## Ubiquitin-proximity biotinylation (Ub-POD) by BirA-RAD18 versus BirA alone in UV-irradiated human HEK-293 cells

RAD18 is a RING-type E3 ubiquitin ligase that works with the E2 enzyme RAD6 to monoubiquitinate the sliding clamp PCNA after UV damage, which switches replication to translesion synthesis. In this proximity-labeling method, the biotin ligase BirA is fused to the ligase and an Avi-tag variant to ubiquitin. When the ligase transfers tagged ubiquitin onto a substrate, the ubiquitin is biotinylated and its conjugates can be captured on streptavidin under denaturing conditions. HEK-293 cells expressing tagged ubiquitin with either BirA-RAD18 or BirA alone were UV-irradiated and left to recover in biotin-containing medium before the pull-downs were compared.

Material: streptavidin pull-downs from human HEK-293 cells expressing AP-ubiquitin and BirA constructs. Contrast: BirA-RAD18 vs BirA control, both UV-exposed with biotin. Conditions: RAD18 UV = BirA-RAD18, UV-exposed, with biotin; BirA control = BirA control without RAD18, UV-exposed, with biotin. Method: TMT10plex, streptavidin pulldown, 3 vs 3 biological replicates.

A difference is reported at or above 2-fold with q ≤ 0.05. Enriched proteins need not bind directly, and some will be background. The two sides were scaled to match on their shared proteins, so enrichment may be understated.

Of 2962 proteins compared, 75 were enriched.

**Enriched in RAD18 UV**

| symbol | accession | name | factor | same direction in |
| --- | --- | --- | --- | --- |
| RAD18 | Q9NS91 | E3 ubiquitin-protein ligase RAD18 | 4x | 3/3 |
| TRIR | Q9BQ61 | Telomerase RNA component interacting RNase | 3.4x | 3/3 |
| NMNAT1 | Q9HAN9 | Nicotinamide/nicotinic acid mononucleotide adenylyltransferase 1 | 3.4x | 3/3 |
| MTIF2 | P46199 | Translation initiation factor IF-2, mitochondrial | 2.9x | 3/3 |
| LEO1 | Q8WVC0 | RNA polymerase-associated protein LEO1 | 2.9x | 3/3 |
| MLLT3 | P42568 | Protein AF-9 | 2.9x | 3/3 |
| HSPA8 | P11142 | Heat shock cognate 71 kDa protein | 2.9x | 3/3 |
| NUCKS1 | Q9H1E3 | Nuclear ubiquitous casein and cyclin-dependent kinase substrate 1 | 2.9x | 3/3 |
| HSPA1A | P0DMV8 | Heat shock 70 kDa protein 1A | 2.8x | 3/3 |
| GTF2A2 | P52657 | Transcription initiation factor IIA subunit 2 | 2.8x | 3/3 |
| PPIL1 | Q9Y3C6 | Peptidyl-prolyl cis-trans isomerase-like 1 | 2.8x | 3/3 |
| APAF1 | O14727 | Apoptotic protease-activating factor 1 | 2.8x | 3/3 |
| ATF1 | P18846 | Cyclic AMP-dependent transcription factor ATF-1 | 2.8x | 3/3 |
| ABT1 | Q9ULW3 | Activator of basal transcription 1 | 2.7x | 3/3 |
| ORC2 | Q13416 | Origin recognition complex subunit 2 | 2.7x | 3/3 |
| SRFBP1 | Q8NEF9 | Serum response factor-binding protein 1 | 2.7x | 3/3 |
| SMAP | O00193 | Small acidic protein | 2.7x | 3/3 |
| ZSCAN21 | Q9Y5A6 | Zinc finger and SCAN domain-containing protein 21 | 2.6x | 3/3 |
| GPATCH11 | Q8N954 | G patch domain-containing protein 11 | 2.6x | 3/3 |
| MLLT1 | Q03111 | Protein ENL | 2.6x | 3/3 |
| GTF2F1 | P35269 | General transcription factor IIF subunit 1 | 2.6x | 3/3 |
| FAM50A | Q14320 | Protein FAM50A | 2.6x | 3/3 |
| NFATC2IP | Q8NCF5 | NFATC2-interacting protein | 2.5x | 3/3 |
| HDDC2 | Q7Z4H3 | 5'-deoxynucleotidase HDDC2 | 2.5x | 3/3 |
| KIF4A | O95239 | Chromosome-associated kinesin KIF4A | 2.5x | 3/3 |
| SIRT1 | Q96EB6 | NAD-dependent protein deacetylase sirtuin-1 | 2.4x | 3/3 |
| GTF2F2 | P13984 | General transcription factor IIF subunit 2 | 2.4x | 3/3 |
| DACH1 | Q9UI36 | Dachshund homolog 1 | 2.4x | 3/3 |
| CHERP | Q8IWX8 | Calcium homeostasis endoplasmic reticulum protein | 2.4x | 3/3 |
| SLX4IP | Q5VYV7 | Protein SLX4IP | 2.4x | 3/3 |
| WRNIP1 | Q96S55 | ATPase WRNIP1 | 2.4x | 3/3 |
| PAF1 | Q8N7H5 | RNA polymerase II-associated factor 1 homolog | 2.4x | 3/3 |
| PPIE | Q9UNP9 | Peptidyl-prolyl cis-trans isomerase E | 2.3x | 3/3 |
| IK | Q13123 | Protein Red | 2.3x | 3/3 |
| INO80E | Q8NBZ0 | INO80 complex subunit E | 2.3x | 3/3 |
| SART1 | O43290 | U4/U6.U5 tri-snRNP-associated protein 1 | 2.3x | 3/3 |
| SGPP1 | Q9BX95 | Sphingosine-1-phosphate phosphatase 1 | 2.3x | 3/3 |
| PCNP | Q8WW12 | PEST proteolytic signal-containing nuclear protein | 2.3x | 3/3 |
| NELFE | P18615 | Negative elongation factor E | 2.3x | 3/3 |
| ELOA | Q14241 | Elongin-A | 2.3x | 3/3 |
| MRE11 | P49959 | Double-strand break repair protein MRE11 | 2.3x | 3/3 |
| NKX2-5 | P52952 | Homeobox protein Nkx-2.5 | 2.2x | 3/3 |
| SPDL1 | Q96EA4 | Protein Spindly | 2.2x | 3/3 |
| SOX5 | P35711 | Transcription factor SOX-5 | 2.2x | 3/3 |
| TFDP1 | Q14186 | Transcription factor Dp-1 | 2.2x | 3/3 |
| AFF4 | Q9UHB7 | AF4/FMR2 family member 4 | 2.2x | 3/3 |
| MFAP1 | P55081 | Microfibrillar-associated protein 1 | 2.2x | 3/3 |
| PRPF40A | O75400 | Pre-mRNA-processing factor 40 homolog A | 2.2x | 3/3 |
| NFIA | Q12857 | Nuclear factor 1 A-type | 2.2x | 3/3 |
| BARD1 | Q99728 | BRCA1-associated RING domain protein 1 | 2.2x | 3/3 |
| PPP2R5D | Q14738 | Serine/threonine-protein phosphatase 2A 56 kDa regulatory subunit delta isoform | 2.2x | 3/3 |
| RBM17 | Q96I25 | Splicing factor 45 | 2.2x | 3/3 |
| E2F6 | O75461 | Transcription factor E2F6 | 2.2x | 3/3 |
| DDX10 | Q13206 | Probable ATP-dependent RNA helicase DDX10 | 2.2x | 3/3 |
| RANBP3 | Q9H6Z4 | Ran-binding protein 3 | 2.1x | 3/3 |
| NSRP1 | Q9H0G5 | Nuclear speckle splicing regulatory protein 1 | 2.1x | 3/3 |
| CSNK2A2 | P19784 | Casein kinase II subunit alpha' | 2.1x | 3/3 |
| CPSF6 | Q16630 | Cleavage and polyadenylation specificity factor subunit 6 | 2.1x | 3/3 |
| DHX8 | Q14562 | ATP-dependent RNA helicase DHX8 | 2.1x | 3/3 |
| ZBTB9 | Q96C00 | Zinc finger and BTB domain-containing protein 9 | 2.1x | 3/3 |
| WAC | Q9BTA9 | WW domain-containing adapter protein with coiled-coil | 2.1x | 3/3 |
| RNF8 | O76064 | E3 ubiquitin-protein ligase RNF8 | 2.1x | 3/3 |
| RBBP4 | Q09028 | Histone-binding protein RBBP4 | 2.1x | 3/3 |
| TASOR | Q9UK61 | Protein TASOR | 2.1x | 3/3 |
| RADX | Q6NSI4 | RPA-related protein RADX | 2.1x | 3/3 |
| RBM19 | Q9Y4C8 | Probable RNA-binding protein 19 | 2x | 3/3 |
| TAF7 | Q15545 | Transcription initiation factor TFIID subunit 7 | 2x | 3/3 |
| SUGP1 | Q8IWZ8 | SURP and G-patch domain-containing protein 1 | 2x | 3/3 |
| HCFC1 | P51610 | Host cell factor 1 | 2x | 3/3 |
| ERCC5 | P28715 | DNA excision repair protein ERCC-5 | 2x | 3/3 |
| CDK12 | Q9NYV4 | Cyclin-dependent kinase 12 | 2x | 3/3 |
| DNAJC17 | Q9NVM6 | DnaJ homolog subfamily C member 17 | 2x | 3/3 |
| CCDC174 | Q6PII3 | Coiled-coil domain-containing protein 174 | 2x | 3/3 |
| GTF2E2 | P29084 | Transcription initiation factor IIE subunit beta | 2x | 3/3 |
| ZC3H11A | O75152 | Zinc finger CCCH domain-containing protein 11A | 2x | 3/3 |

RAD18 itself is the most enriched protein, which fits capture of the bait through self-ubiquitination or labeling of its own tag. General transcription factors (GTF2A2, GTF2E2, GTF2F1, GTF2F2), RNA polymerase II elongation-associated proteins (LEO1, MLLT1, MLLT3), the Hsp70 chaperones HSPA8 and HSPA1A, the origin-licensing protein ORC2 and the replication-stress protein RADX are also enriched. Enrichment over BirA alone marks candidate RAD18 substrates or proteins ubiquitinated close to RAD18, and each still needs independent confirmation as a direct substrate.